# Drosophila melanogaster Tsp3A (Tetraspanin)

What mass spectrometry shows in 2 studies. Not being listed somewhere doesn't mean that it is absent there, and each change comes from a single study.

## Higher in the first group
  Lsp2 knockdown vs control, in Drosophila melanogaster prepupae: 1.7x (n=6)

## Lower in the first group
  salm knockdown vs wild type, in indirect flight muscles of adult Drosophila melanogaster: 2.8x (n=2)

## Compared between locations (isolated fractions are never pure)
  jump muscle vs flight muscle, in Drosophila melanogaster: 8.7x lower (n=2)